Lgi2 (Leucine-rich repeat LGI family, member 2) in Rattus norvegicus [B5DF14]

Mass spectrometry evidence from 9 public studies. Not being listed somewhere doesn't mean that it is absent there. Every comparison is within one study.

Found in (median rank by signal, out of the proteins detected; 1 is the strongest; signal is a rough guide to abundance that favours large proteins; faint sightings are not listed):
* spinal cord | rank 2300 of 6700 (2 studies, 2100 to 2500)
* trigeminal ganglion | rank 2300 of 4800 (1 study)
* frontal cortex | rank 2700 of 6700 (1 study)
* cerebellar white matter | rank 2600 of 4900 (1 study)
* cerebellum molecular layer | rank 2900 of 5100 (1 study)
* hippocampus | rank 3900 of 8500 (2 studies, 3800 to 4100)
* INS-1E cells | rank 6900 of 10000 (1 study)

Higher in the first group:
* spontaneously hypertensive vs Wistar Kyoto rats, both 40 weeks old — frontal cortex of 40-week-old rats — 1.9-fold (n=4)

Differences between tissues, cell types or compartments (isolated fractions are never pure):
* nucleus vs total lysate — Rattus norvegicus INS-1E cells — 4.1-fold higher (n=3)